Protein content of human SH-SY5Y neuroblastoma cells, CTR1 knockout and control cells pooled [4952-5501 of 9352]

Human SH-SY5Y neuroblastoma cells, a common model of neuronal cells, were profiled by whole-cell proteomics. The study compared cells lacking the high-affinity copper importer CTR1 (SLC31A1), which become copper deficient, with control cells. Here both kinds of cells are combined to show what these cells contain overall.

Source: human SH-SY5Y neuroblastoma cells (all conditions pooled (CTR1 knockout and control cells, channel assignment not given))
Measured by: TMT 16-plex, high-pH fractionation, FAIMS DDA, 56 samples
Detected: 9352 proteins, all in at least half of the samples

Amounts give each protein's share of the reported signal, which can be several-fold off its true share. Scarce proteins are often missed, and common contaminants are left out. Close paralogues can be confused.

rank	symbol	amount (ppm)
4952	SLC38A1	32
4953	STK24	32
4954	PIMREG	32
4955	NFAT5	32
4956	ICE2	32
4957	ZFPL1	32
4958	SC5D	32
4959	LIPA	32
4960	TBC1D7	32
4961	VPS37B	32
4962	ANO8	32
4963	TAMM41	32
4964	RAB22A	32
4965	GOLM1	32
4966	UXT	32
4967	ZNF536	32
4968	PTPN2	32
4969	FBXO21	32
4970	CRELD2	32
4971	IQSEC1	32
4972	RNF113A	32
4973	TERF1	32
4974	MDK	32
4975	SLC30A5	32
4976	TRAPPC6A	32
4977	MCF2L	31
4978	DLK1	31
4979	MLYCD	31
4980	CFAP36	31
4981	USP25	31
4982	RYBP	31
4983	RERE	31
4984	BANP	31
4985	COX7A2	31
4986	RPP25	31
4987	PDE3B	31
4988	HOOK2	31
4989	HSPA12A	31
4990	SEC14L1	31
4991	HELZ2	31
4992	NKIRAS1	31
4993	APOL2	31
4994	NRM	31
4995	GATA2	31
4996	DCAF8	31
4997	JUNB	31
4998	GTF2H3	31
4999	HABP4	31
5000	ARHGEF10	31
5001	ASF1A	31
5002	KAT6A	31
5003	RLIG1	31
5004	INO80	31
5005	ZFHX3	31
5006	ZWINT	31
5007	NAXD	31
5008	RPUSD3	31
5009	UBE2J1	31
5010	SAP30L	31
5011	MYO1E	31
5012	IBTK	31
5013	RAVER2	31
5014	TXNRD2	31
5015	MAP3K1	31
5016	FAM162A	31
5017	ESS2	31
5018	NSL1	31
5019	FBXO7	31
5020	ALG1	31
5021	SUN2	31
5022	KIAA1191	31
5023	CXADR	31
5024	COA1	31
5025	CLK3	31
5026	ATRN	31
5027	MMP2	31
5028	GSDMD	31
5029	DAB2IP	31
5030	TAF12	31
5031	ZNF516	31
5032	FBXO28	31
5033	FBXO45	31
5034	PEX5	31
5035	PSMF1	31
5036	PARVB	31
5037	KIF13A	31
5038	ORC6	30
5039	NOL4	30
5040	ATPAF2	30
5041	JAM3	30
5042	TRIM65	30
5043	VKORC1L1	30
5044	GDE1	30
5045	TSC22D4	30
5046	ETNK1	30
5047	TOMM20	30
5048	PAPOLG	30
5049	ITPRIP	30
5050	COQ3	30
5051	MOCS2	30
5052	BRAF	30
5053	UHRF2	30
5054	TADA1	30
5055	RFX5	30
5056	BACC1	30
5057	NDUFB1	30
5058	MAP4K3	30
5059	SFXN4	30
5060	CEP152	30
5061	GIGYF1	30
5062	C12orf57	30
5063	ARSA	30
5064	BPGM	30
5065	TRUB2	30
5066	CEMIP2	30
5067	SEPTIN3	30
5068	UBAC1	30
5069	SDHC	30
5070	KBTBD2	30
5071	WDR76	30
5072	DMAC2	30
5073	JMY	30
5074	PIAS2	30
5075	ZNF277	30
5076	KANSL1	30
5077	NAP1L5	30
5078	PCDHGC3	30
5079	RANBP10	30
5080	TIMM23	30
5081	GOLPH3L	30
5082	TRIM11	30
5083	DAD1	30
5084	FOXP1	30
5085	DOCK5	30
5086	MAU2	30
5087	STMN2	30
5088	RTL8C	30
5089	PLEKHO2	30
5090	ZCCHC9	30
5091	SRA1	30
5092	AK6	30
5093	ARHGAP10	30
5094	MICALL1	30
5095	BCAS3	30
5096	DXO	30
5097	ZBTB8OS	30
5098	WDR13	30
5099	ATP11B	30
5100	GUCY1B1	30
5101	TAPT1	30
5102	ARPP19	29
5103	CDC45	29
5104	POLR2C	29
5105	STX16	29
5106	USP42	29
5107	PVR	29
5108	NBEAL2	29
5109	ZNF706	29
5110	ENDOG	29
5111	NISCH	29
5112	MIF4GD	29
5113	G6PC3	29
5114	HDAC3	29
5115	AP1G2	29
5116	PDCD2	29
5117	CHRNA3	29
5118	OTULINL	29
5119	NUDT15	29
5120	CLCN5	29
5121	SSR3	29
5122	MASTL	29
5123	KLHL7	29
5124	RPS19BP1	29
5125	SYNGR2	29
5126	ARL14EP	29
5127	SKP2	29
5128	RNASET2	29
5129	ARHGEF6	29
5130	TECPR2	29
5131	MEMO1	29
5132	TANK	29
5133	TMLHE	29
5134	DPY19L4	29
5135	RNF5	29
5136	TIMM17B	29
5137	TUT1	29
5138	ZNF148	29
5139	TNIP1	29
5140	FRA10AC1	29
5141	INPP1	29
5142	ARID3A	29
5143	RAB4B	29
5144	BRCA2	29
5145	RALGAPA2	29
5146	RAPGEF4	29
5147	SNUPN	29
5148	C1GALT1C1	29
5149	MALT1	29
5150	DDB2	29
5151	RNF175	29
5152	REEP3	29
5153	DOHH	29
5154	RAB24	29
5155	EMC3	29
5156	WNK3	29
5157	MFF	29
5158	TLE1	29
5159	MED22	29
5160	TMEM223	29
5161	MIDEAS	29
5162	PKD2	29
5163	COL3A1	29
5164	COA5	29
5165	RAB8B	29
5166	FAM169A	29
5167	TYW1	28
5168	RAB30	28
5169	PRPF39	28
5170	RAB6B	28
5171	SIPA1	28
5172	PTS	28
5173	SZRD1	28
5174	AMMECR1L	28
5175	MPV17	28
5176	METTL26	28
5177	ARHGDIB	28
5178	IQCB1	28
5179	SDR39U1	28
5180	KNSTRN	28
5181	DNA2	28
5182	CEP43	28
5183	ZNF574	28
5184	H2AC25	28
5185	POLR2J	28
5186	UTP3	28
5187	EPC2	28
5188	DENND6A	28
5189	YJU2	28
5190	NACAD	28
5191	GUF1	28
5192	MCRS1	28
5193	BRSK1	28
5194	APTX	28
5195	ACOT8	28
5196	CCDC71L	28
5197	ICE1	28
5198	SMG9	28
5199	NDST1	28
5200	ARNT	28
5201	WDTC1	28
5202	ZZZ3	28
5203	PRDM2	28
5204	TSEN2	28
5205	CASC3	28
5206	KIAA2013	28
5207	MIS12	28
5208	BLOC1S2	28
5209	CDC42EP4	28
5210	SNAP25	28
5211	CDS2	28
5212	POLR2M	28
5213	DNMBP	28
5214	ADNP2	28
5215	PDE4DIP	28
5216	NSMAF	28
5217	MCM10	28
5218	BRWD1	28
5219	UEVLD	28
5220	DNAJB12	28
5221	SMIM12	28
5222	MAP1LC3A	28
5223	TMEM230	28
5224	DENND4A	28
5225	LRP4	28
5226	TMEM30A	28
5227	CD99	28
5228	LIN54	28
5229	POLR2F	28
5230	RNPC3	28
5231	NCKAP5L	28
5232	CDC20	28
5233	SMN1	28
5234	PCDHB14	28
5235	RSRC1	28
5236	DPAGT1	28
5237	SGPP1	28
5238	ZKSCAN8	28
5239	CTNNAL1	28
5240	DZIP3	28
5241	MED18	28
5242	USF1	27
5243	METTL17	27
5244	KIAA0930	27
5245	METTL5	27
5246	MSL3	27
5247	GRK2	27
5248	SKA3	27
5249	FBXL20	27
5250	UBE2F	27
5251	CDCA2	27
5252	FAM234A	27
5253	ADAM9	27
5254	OSGEPL1	27
5255	NCOA2	27
5256	PPP2R5A	27
5257	RGS12	27
5258	SUMO4	27
5259	GTF2IRD1	27
5260	CPE	27
5261	DMD	27
5262	FIRRM	27
5263	RPS6KA1	27
5264	MALSU1	27
5265	TAOK2	27
5266	NCKIPSD	27
5267	FANCB	27
5268	COA6	27
5269	TIMP2	27
5270	MIS18A	27
5271	RMI2	27
5272	ZNF532	27
5273	TSR2	27
5274	NSD1	27
5275	DGCR8	27
5276	EFS	27
5277	MRFAP1	27
5278	PUS3	27
5279	MAP3K3	27
5280	GATD1	27
5281	UBTD2	27
5282	HSD17B7	27
5283	KCTD1	27
5284	ZFAND3	27
5285	CDK5RAP1	27
5286	TOR3A	27
5287	HAUS7	27
5288	CIAO2A	27
5289	FLRT3	27
5290	PACS2	27
5291	TMED8	27
5292	PLEKHG3	27
5293	PNPO	27
5294	BTBD2	27
5295	TEAD3	27
5296	DSCC1	27
5297	MAOB	27
5298	MID1IP1	27
5299	C18orf21	27
5300	FXN	27
5301	ACVR1	27
5302	EAPP	27
5303	EML3	27
5304	STARD3NL	27
5305	CHSY1	27
5306	IRF3	27
5307	TECPR1	27
5308	DECR2	27
5309	SEC61A2	27
5310	EYA1	27
5311	CRIP2	26
5312	NEXN	26
5313	ZNF592	26
5314	SMURF2	26
5315	TMEM9	26
5316	RIMBP2	26
5317	CISD3	26
5318	MFSD10	26
5319	GABPB1	26
5320	ATXN1L	26
5321	DEPDC5	26
5322	NLRX1	26
5323	FBXW11	26
5324	METTL15	26
5325	CCDC97	26
5326	TOMM6	26
5327	WASHC2C	26
5328	SPRYD7	26
5329	KIF9	26
5330	MTIF3	26
5331	GOLT1B	26
5332	KCMF1	26
5333	POLE3	26
5334	C19orf47	26
5335	CBLB	26
5336	ZER1	26
5337	ZNF667	26
5338	HMBOX1	26
5339	EXT2	26
5340	COQ6	26
5341	H2BC20P	26
5342	DERPC	26
5343	L3HYPDH	26
5344	DAGLB	26
5345	SLC30A7	26
5346	DPH6	26
5347	PAFAH2	26
5348	STX6	26
5349	NEIL2	26
5350	CUL7	26
5351	CENPL	26
5352	MRPL20	26
5353	USF2	26
5354	REL	26
5355	MON1B	26
5356	NXN	26
5357	FZD7	26
5358	ERCC1	26
5359	KRAS	26
5360	MAFG	26
5361	TM9SF1	26
5362	PDSS1	26
5363	TNRC6B	26
5364	PEX11B	26
5365	SETD1A	26
5366	SMYD2	26
5367	KCTD17	26
5368	SUPT7L	26
5369	SRGAP1	26
5370	CSGALNACT2	26
5371	REV3L	26
5372	FKBP1A	26
5373	SLC30A1	26
5374	PTTG1IP	26
5375	SNAP47	26
5376	STRN4	26
5377	SUV39H1	26
5378	NEDD4	26
5379	MEAF6	26
5380	SYP	26
5381	HERPUD1	26
5382	WDR24	26
5383	ZBTB21	26
5384	ING1	26
5385	NCEH1	26
5386	ARID4A	25
5387	TIMM17A	25
5388	TRMT11	25
5389	TBC1D22A	25
5390	PGS1	25
5391	POLK	25
5392	COL14A1	25
5393	PTDSS1	25
5394	TBC1D16	25
5395	WEE1	25
5396	APBA2	25
5397	ERICH1	25
5398	TCEA2	25
5399	WWC2	25
5400	ABCA3	25
5401	MTHFSD	25
5402	EIF4EBP1	25
5403	PDZRN3	25
5404	WDR89	25
5405	AP5Z1	25
5406	TSSC4	25
5407	IP6K1	25
5408	ARL2BP	25
5409	FAM221A	25
5410	POP4	25
5411	TMEM168	25
5412	IGFBP2	25
5413	RC3H2	25
5414	ZNF146	25
5415	RAD17	25
5416	ASH1L	25
5417	COMMD7	25
5418	SLC27A3	25
5419	TBC1D2B	25
5420	BLOC1S3	25
5421	GTPBP8	25
5422	CTSL	25
5423	ENGASE	25
5424	URM1	25
5425	PHC1	25
5426	NMRAL1	25
5427	SIAE	25
5428	LYRM2	25
5429	PCLAF	25
5430	TRAPPC14	25
5431	HACD2	25
5432	MYO9A	25
5433	HDAC7	25
5434	CFAP97	25
5435	DCP1B	25
5436	TTL	25
5437	CHCHD2	25
5438	RNF169	25
5439	EVI5	25
5440	CEP112	25
5441	CCDC12	25
5442	ING5	25
5443	UBE2A	25
5444	NABP2	25
5445	CHCHD6	25
5446	ZC3H8	25
5447	MRPL42	25
5448	LSM5	25
5449	GINS2	25
5450	RBMX2	25
5451	SENP6	25
5452	SDHD	25
5453	RAD51	25
5454	CPT1C	25
5455	GSTT2B	24
5456	MRPS21	24
5457	FDX1	24
5458	TRADD	24
5459	ZNF608	24
5460	SHPK	24
5461	SPAG1	24
5462	YIPF4	24
5463	SLC26A2	24
5464	PIK3R2	24
5465	ACOT11	24
5466	ABRAXAS1	24
5467	ARL6IP4	24
5468	OSBPL6	24
5469	FGD1	24
5470	SCYL3	24
5471	RABEPK	24
5472	ZNF718	24
5473	NAGA	24
5474	CASP8AP2	24
5475	SLC27A1	24
5476	TPST1	24
5477	BNIP2	24
5478	CCDC92	24
5479	MRPL33	24
5480	GORAB	24
5481	THAP12	24
5482	FOXO3	24
5483	KCNH2	24
5484	FIG4	24
5485	LMBRD2	24
5486	RSAD1	24
5487	RIPK2	24
5488	DIP2A	24
5489	PAAT	24
5490	TBPL1	24
5491	KDM6A	24
5492	MINDY3	24
5493	BCL9	24
5494	ZNF629	24
5495	FMC1	24
5496	ZNF239	24
5497	CEPT1	24
5498	PARL	24
5499	CDK17	24
5500	BOD1	24
5501	PTTG1	24